Title: BT_0241, DUF3244 domain-containing protein in Bacteroides thetaiotaomicron

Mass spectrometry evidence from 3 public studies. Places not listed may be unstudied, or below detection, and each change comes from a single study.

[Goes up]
glucose-6-phosphate dehydrogenase (BT1221) deletion vs wild type — outer membrane vesicles from cultures of Bacteroides thetaiotaomicron VPI-5482 — 1.6-fold (n=5)
rokA (glucokinase) deletion vs wild type — whole cells of Bacteroides thetaiotaomicron VPI-5482 — quantified only in Δglk (n=5)
rokA deletion in ppGpp0 background vs ppGpp0 alone — whole cells of Bacteroides thetaiotaomicron VPI-5482 — 4.2-fold (n=6)

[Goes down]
soy protein vs glucose as sole carbon source — Bacteroides thetaiotaomicron VPI-5482 cultures in minimal medium — quantified only in Glucose (n=3)
yeast protein vs glucose as sole carbon source — Bacteroides thetaiotaomicron VPI-5482 cultures in minimal medium — quantified only in Glucose (n=3)